HAP4 – Transcriptional activator HAP4, Saccharomyces cerevisiae

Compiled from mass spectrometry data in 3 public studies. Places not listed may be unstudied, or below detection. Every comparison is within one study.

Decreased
* PSD1 overexpression import stress vs no stress, in whole-cell lysates of W303 yeast expressing V5-Pdr3: 2.3-fold (n=3)

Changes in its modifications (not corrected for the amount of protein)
* S288 phosphorylation (P14064): rapamycin for 1 h vs untreated, in npr1 deletion cells, in Saccharomyces cerevisiae cells grown in synthetic dextrose complete medium: 2.1-fold lower (n=3)
* S288 phosphorylation (P14064): 8 days of starvation vs exponential growth, both untreated, in Saccharomyces cerevisiae cells grown in SD medium: 4.4-fold higher (n=3)